# Sus scrofa GDPD3 (Glycerophosphodiester phosphodiesterase domain containing 3)

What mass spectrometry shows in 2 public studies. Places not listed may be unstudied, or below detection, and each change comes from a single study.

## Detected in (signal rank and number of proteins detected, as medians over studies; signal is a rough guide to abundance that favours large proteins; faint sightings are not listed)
• jejunum: rank 860 of 3500 (1 study)
• stomach fundus: rank 730 of 2400 (1 study)
• pancreatic ductal organoids: rank 5200 of 8300 (1 study)